# TCA cycle and related organic acids in human DIPG XIII diffuse intrinsic pontine glioma cells

DIPG XIII is a patient-derived diffuse intrinsic pontine glioma line grown as neurospheres. It carries the histone H3 K27M mutation, the hallmark of this childhood brainstem tumour, which causes a global loss of H3K27 trimethylation. Pellets of one million washed cells were analysed by GC-MS with a targeted panel of TCA cycle intermediates, lactate, glutamate, aspartate and 2-hydroxyglutarate. The study asks whether these cells depend on glutamine-derived alpha-ketoglutarate, which fuels the TCA cycle and is also a cofactor for JMJD3, the demethylase that removes H3K27 trimethylation.

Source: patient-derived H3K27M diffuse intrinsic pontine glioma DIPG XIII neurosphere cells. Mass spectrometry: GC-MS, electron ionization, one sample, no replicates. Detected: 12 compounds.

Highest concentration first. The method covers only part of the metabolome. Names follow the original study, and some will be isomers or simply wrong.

  Citric acid
  Glutamic acid
  Lactic acid
  Isocitric acid
  Aspartic acid
  Malic acid
  cis-Aconitic acid
  Fumaric acid
  2-Oxoglutaric acid
  2-Hydroxyglutaric acid
  Succinic acid
  Oxaloacetic acid

Citrate, glutamate and lactate are the most abundant of the measured acids, followed by isocitrate. Oxaloacetate is at the bottom, as expected for a scarce and chemically unstable intermediate. The panel covers only a dozen acids, so the ranking says nothing about the wider metabolome.